# Mus musculus Importin subunit alpha-4 (Kpna3) (entries 1 to 196 of 392)

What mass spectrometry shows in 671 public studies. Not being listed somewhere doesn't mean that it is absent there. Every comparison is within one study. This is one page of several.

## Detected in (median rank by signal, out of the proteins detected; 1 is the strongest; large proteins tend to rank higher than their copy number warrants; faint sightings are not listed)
- pluripotent stem cells	#510 of 7000 (1 study)
- immortalized macrophages	#510 of 4900 (1 study)
- muscle-tendon junction	#450 of 3400 (1 study)
- microglia	#580 of 5600 (10 studies, middle half 420 to 980)
- Pfa1 embryonic fibroblasts	#360 of 1900 (1 study)
- forebrain	#760 of 7600 (1 study)
- cortical cultures	#570 of 4200 (1 study)
- astrocytes	#780 of 6800 (2 studies, 720 to 830)
- cortical GFP-negative cells	#590 of 3900 (2 studies, 380 to 810)
- retinal progenitor cells	#670 of 4700 (1 study)
- midbrain	#720 of 5100 (1 study)
- cortical cultures (Mus musculus with Human alphaherpesvirus 1)	#650 of 4100 (1 study)
- head	#780 of 5800 (1 study)
- embryonic cerebral cortex	#840 of 6200 (2 studies, 460 to 1200)
- blood progenitor cells	#980 of 8300 (1 study)
- neural progenitor cells	#540 of 2400 (3 studies, 470 to 870)
- alveolar macrophages	#740 of 4000 (1 study)
- rectus femoris muscle	#610 of 2700 (1 study)
- muscle	#700 of 3500 (2 studies, 530 to 870)
- CD8+ T cells	#970 of 6500 (15 studies, middle half 800 to 1500)
- somites	#1000 of 7500 (1 study)
- activated B cells	#1100 of 7800 (2 studies, 780 to 1400)
- hepatoma cells	#1100 of 8600 (1 study)
- Ba/F3 cells	#850 of 4900 (3 studies, 420 to 870)
- small cell lung cancer cells	#930 of 5700 (1 study)
- lung adenocarcinoma cells	#910 of 5500 (1 study)
- anterior presomitic mesoderm	#1100 of 7500 (1 study)
- E0771 cells	#980 of 6000 (1 study)
- T-cell blasts	#820 of 4100 (1 study)
- thymus	#1100 of 7800 (3 studies, 790 to 1800)
- T cells	#1000 of 6100 (3 studies, 760 to 1100)
- IMG microglial cells	#1100 of 7700 (2 studies, 580 to 1700)
- RAW264.7 cells (Mus musculus with Streptococcus suis)	#680 of 2800 (1 study)
- spinal cord macrophages	#1200 of 8400 (1 study)
- neocortex	#940 of 5100 (1 study)
- spinal cord stem cell cultures	#920 of 4900 (1 study)
- tenocytes	#1000 of 6200 (1 study)
- cytotoxic T cells	#1100 of 6600 (5 studies, 540 to 1800)
- iKras PDAC cells	#960 of 5100 (1 study)
- BV-2 cells	#1000 of 6000 (5 studies, 780 to 1600)
- MIN6 cells	#1000 of 5600 (2 studies, 520 to 1500)
- BMA3.1A7 cells	#1000 of 5500 (1 study)
- neural stem cells	#840 of 3600 (4 studies, 690 to 1200)
- embryonic stem cells	#980 of 4900 (25 studies, middle half 690 to 1300)
- tendon	#850 of 3600 (1 study)
- 4-cell embryo	#850 of 3600 (2 studies, 730 to 970)
- posterior presomitic mesoderm	#1200 of 7400 (1 study)
- AML cells	#1100 of 5600 (1 study)
- gastrocnemius muscle	#800 of 3100 (6 studies, 630 to 1300)
- C2C12 cells	#1100 of 6100 (2 studies, 970 to 1300)
- lens fiber cells	#700 of 2300 (1 study)
- skeletal muscle	#860 of 3500 (14 studies, middle half 730 to 920)
- quadriceps muscle	#820 of 3100 (3 studies, 670 to 920)
- round spermatids	#1100 of 5200 (1 study)
- macrophages	#1100 of 5500 (2 studies, 940 to 1300)
- hippocampal neurons	#1300 of 7300 (2 studies, 1100 to 1500)
- pancreatic islets	#1200 of 5900 (5 studies, 1000 to 2000)
- morula	#870 of 3300 (3 studies, 870 to 1700)
- 3T3-L1 adipocytes	#830 of 3000 (1 study)
- cultured microglia	#1300 of 7000 (1 study)
- cortico-hippocampal neurons	#960 of 3800 (1 study)
- triceps brachii muscle	#700 of 2000 (1 study)
- Th2 cells	#1300 of 7200 (2 studies, 1100 to 1500)
- diaphragm	#1200 of 6100 (1 study)
- soleus muscle	#1100 of 4500 (6 studies, 600 to 1400)
- AML12 cells	#1000 of 4100 (3 studies, 930 to 1300)
- NIH-3T3 cells	#1100 of 4900 (7 studies, 630 to 1900)
- lung neutrophils	#1000 of 4200 (1 study)
- hematopoietic progenitor cells	#1300 of 6600 (1 study)
- bone marrow pro/pre-B cells	#1100 of 4200 (1 study)
- right atrium	#1200 of 5500 (1 study)
- Pfa1 cells	#1100 of 4100 (1 study)
- left atrium	#1200 of 5500 (1 study)
- gonadal adipose tissue	#1300 of 6400 (1 study)
- late 2-cell embryo	#1200 of 5200 (2 studies, 740 to 1700)
- 8-cell embryo	#1100 of 3900 (2 studies, 880 to 1200)
- bone marrow	#1100 of 4400 (4 studies, 930 to 1500)
- primary neurons	#1600 of 9200 (1 study)
- pericytes	#1200 of 5000 (1 study)
- neuroblastoma tumor	#1600 of 8200 (2 studies, 1200 to 2000)
- gastruloids	#1200 of 5000 (1 study)
- bone marrow-derived macrophages	#1300 of 5100 (11 studies, middle half 1100 to 1400)
- lens	#980 of 3100 (2 studies, 820 to 1100)
- testis	#1200 of 4800 (8 studies, middle half 1000 to 1400)
- peritoneal macrophages	#1500 of 6800 (1 study)
- CT26 cells	#820 of 2100 (1 study)
- RIL-175 cells	#780 of 1900 (1 study)
- preCFU-E bone marrow progenitors	#1200 of 4400 (1 study)
- pancreatic cancer organoids	#1300 of 5100 (1 study)
- lymph node fibroblastic reticular cells	#950 of 2800 (1 study)
- Hoxb8 progenitor cells	#1200 of 4800 (1 study)
- peripheral nerve	#980 of 2900 (1 study)
- Hoxb8-derived macrophages	#1300 of 5100 (2 studies, 1000 to 1600)
- CLU177 cells	#1200 of 4100 (1 study)
- dentate gyrus	#1300 of 4700 (1 study)
- muscle satellite cells	#950 of 2700 (1 study)
- cortical thymic epithelial cells	#990 of 2900 (1 study)
- liver sinusoidal endothelial cells	#1500 of 6500 (1 study)
- splenic red pulp macrophages	#1500 of 6400 (1 study)
- embryonic fibroblasts	#1300 of 4800 (26 studies, middle half 940 to 1600)
- extensor digitorum longus muscle	#1100 of 3400 (2 studies, 1000 to 1100)
- skin fibroblasts	#1300 of 5400 (1 study)
- spleen T cells	#1100 of 3300 (1 study)
- hematopoietic stem cells	#1300 of 5100 (2 studies, 840 to 1800)
- large intestine	#1600 of 7300 (1 study)
- leukemia stem cells	#1500 of 6100 (2 studies, 560 to 2400)
- tibialis anterior muscle	#840 of 2000 (3 studies, 510 to 890)
- natural killer cells	#1300 of 4600 (2 studies, 710 to 1800)
- colon (Mus musculus with Citrobacter rodentium)	#1300 of 4700 (1 study)
- immortalized bone marrow-derived macrophages	#1300 of 4400 (5 studies, 430 to 1600)
- intestinal organoids	#1300 of 4600 (3 studies, 1200 to 1900)
- activated splenocytes	#1400 of 5000 (1 study)
- reticulocytes	#850 of 1900 (1 study)
- mIMCD-3 cells	#1400 of 5100 (2 studies, 930 to 1900)
- KPK cells	#1200 of 3700 (1 study)
- RAW264.7 cells	#1400 of 5100 (4 studies, 1000 to 1700)
- mammary tumor cells	#1100 of 2800 (2 studies, 610 to 1500)
- pre-B cells	#1100 of 3000 (2 studies, 930 to 1300)
- skin	#1500 of 5500 (2 studies)
- fibroblasts	#1600 of 6400 (2 studies, 910 to 2300)
- CD4+ T cells	#1700 of 6600 (6 studies, 1000 to 4700)
- MPC3 cells	#1000 of 2500 (1 study)
- 2-cell embryo	#980 of 2200 (1 study)
- left ventricle	#1400 of 4900 (4 studies, 1100 to 2300)
- nucleus accumbens	#1500 of 5400 (1 study)
- KP-1 cells	#1300 of 3600 (1 study)
- right ventricle	#1500 of 5000 (2 studies, 1200 to 1800)
- MII oocytes	#1500 of 5200 (2 studies, 1500 to 1600)
- Paneth cells	#1400 of 4600 (1 study)
- CGR8 cells	#1600 of 6000 (1 study)
- cerebellum	#1600 of 5500 (9 studies, middle half 1400 to 1800)
- retina	#1400 of 4500 (11 studies, middle half 1300 to 2300)
- late 1-cell embryo	#1600 of 5200 (2 studies, 1000 to 2100)
- spleen B cells	#1600 of 5900 (2 studies, 1300 to 2000)
- Paneth cells (Mus musculus with Salmonella enterica)	#1500 of 4600 (1 study)
- tail tendon	#1000 of 2300 (1 study)
- embryo head	#1900 of 7400 (1 study)
- bEnd.3 cells	#1600 of 5300 (2 studies, 1400 to 1800)
- cornea	#730 of 1100 (1 study)
- marginal zone B cells	#1500 of 4900 (1 study)
- splenic marginal zone B cells	#1500 of 4900 (1 study)
- stomach	#1900 of 7700 (3 studies, 1300 to 2300)
- sciatic nerve	#1600 of 5500 (6 studies, 530 to 1900)
- Neuro-2a cells	#1600 of 5200 (2 studies, 980 to 2200)
- corpus callosum	#1600 of 5100 (2 studies, 1400 to 1800)
- activated T cells	#1100 of 2300 (1 study)
- dorsal root ganglion	#1800 of 6600 (2 studies, 1200 to 2400)
- cortical neurons	#1600 of 5200 (8 studies, middle half 1200 to 2000)
- ovary	#1900 of 6900 (2 studies, 1000 to 2700)
- lung	#1800 of 6500 (12 studies, middle half 1300 to 2300)
- B16-F10 cells	#1900 of 7400 (1 study)
- C2C12 myotubes	#1400 of 3700 (4 studies, 910 to 1600)
- blastocyst	#1500 of 4300 (4 studies, 1300 to 1700)
- striatum	#1700 of 5400 (8 studies, middle half 1300 to 1900)
- hippocampus	#1500 of 4400 (37 studies, middle half 1300 to 1700)
- brainstem	#1600 of 5000 (2 studies, 1500 to 1700)
- lineage-negative bone marrow cells	#1400 of 4000 (1 study)
- ileum	#1800 of 6100 (1 study)
- primary myoblasts	#1600 of 5000 (2 studies, 1200 to 2100)
- adipose tissue	#1900 of 6500 (1 study)
- colon epithelial cells	#1600 of 4700 (5 studies, 770 to 4100)
- MutuDC cells	#1900 of 6400 (1 study)
- embryo	#1700 of 5400 (2 studies, 830 to 2600)
- heart	#1600 of 4500 (23 studies, middle half 1400 to 2100)
- preMegE bone marrow progenitors	#1500 of 4200 (1 study)
- heart left ventricle	#1500 of 4200 (5 studies, 1100 to 2200)
- brain	#1700 of 5300 (41 studies, middle half 1300 to 2100)
- aortic arch	#970 of 1700 (1 study)
- J774A.1 cells	#1900 of 5900 (1 study)
- cortical neurons (Mus musculus with West Nile virus)	#1700 of 4800 (1 study)
- pancreatic epithelial cells	#1800 of 5400 (1 study)
- prefrontal cortex	#1800 of 5600 (4 studies, 1600 to 2100)
- kidney medullary cells	#1600 of 4200 (1 study)
- thalamus	#2300 of 8800 (1 study)
- cortex	#1600 of 4200 (3 studies, 1300 to 1700)
- femur	#1900 of 6200 (1 study)
- hypothalamus	#1700 of 5000 (8 studies, middle half 1500 to 2000)
- small intestine	#1900 of 6000 (2 studies, 1600 to 2200)
- distal colon	#1900 of 6000 (1 study)
- mesangial cells	#1500 of 3500 (1 study)
- suprachiasmatic nucleus	#970 of 1500 (1 study)
- medial prefrontal cortex	#1200 of 2400 (1 study)
- renal proximal tubule cells	#1100 of 2000 (1 study)
- calvarial osteoblasts	#1800 of 4800 (1 study)
- proximal colon	#2000 of 5900 (1 study)
- visceral adipose tissue	#2100 of 6300 (2 studies, 1600 to 2500)
- pelvis	#2000 of 6100 (1 study)
- neural retina	#2000 of 6200 (2 studies, 1200 to 2900)
- synovial fluid cells	#1400 of 3100 (1 study)
- subcutaneous adipose tissue	#2000 of 6200 (2 studies, 1600 to 2500)
- spleen	#2100 of 6300 (12 studies, middle half 1200 to 2800)
- 1-cell embryo	#1300 of 2500 (1 study)
- mast cells	#2100 of 6600 (1 study)
- cerebral cortex	#1800 of 5000 (13 studies, middle half 1400 to 1900)
- pancreas	#2300 of 7400 (2 studies, 2200 to 2300)
- blood myeloid cells	#2000 of 6000 (1 study)